## Drosophila melanogaster Elp4 (Elongator complex protein 4)

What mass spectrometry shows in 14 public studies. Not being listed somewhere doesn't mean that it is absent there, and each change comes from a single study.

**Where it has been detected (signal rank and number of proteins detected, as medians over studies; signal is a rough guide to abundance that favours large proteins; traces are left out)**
preblastoderm embryo extract — no. 520 of 2500 (1 study)
testis — no. 810 of 5700 (1 study)
prepupa — no. 990 of 6900 (1 study)
S2R+ cells — no. 1200 of 4200 (1 study)
embryo — no. 780 of 1600 (1 study)
S2 cells — no. 730 of 1400 (1 study)
S2 cells (Drosophila melanogaster with Cricket paralysis virus) — no. 740 of 1400 (1 study)
larva — no. 1600 of 5100 (2 studies, 860 to 2400)
midgut — no. 1400 of 2400 (1 study)
whole body — no. 2400 of 4900 (2 studies, 1700 to 3100)
head — no. 3500 of 5800 (2 studies, 3300 to 3700)

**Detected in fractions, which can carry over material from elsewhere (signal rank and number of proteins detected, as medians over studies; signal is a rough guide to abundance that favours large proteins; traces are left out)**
S2 cells, lipid droplets — no. 1000 of 4100 (1 study)

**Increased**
dissected guts of adult male Drosophila melanogaster | P. entomophila infection (6 h) vs uninfected | 1.6-fold (n=5)
dissected guts of adult male Drosophila melanogaster | P. entomophila infection (16 h) vs uninfected | 1.8-fold (n=5)
dissected guts of adult female Drosophila melanogaster | P. entomophila infection (16 h) vs uninfected | 2-fold (n=5)

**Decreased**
indirect flight muscles of adult Drosophila melanogaster | salm knockdown vs wild type | 1.6-fold (n=2)

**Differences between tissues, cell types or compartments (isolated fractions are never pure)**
Drosophila melanogaster | jump muscle vs flight muscle | 1.6-fold lower (n=2)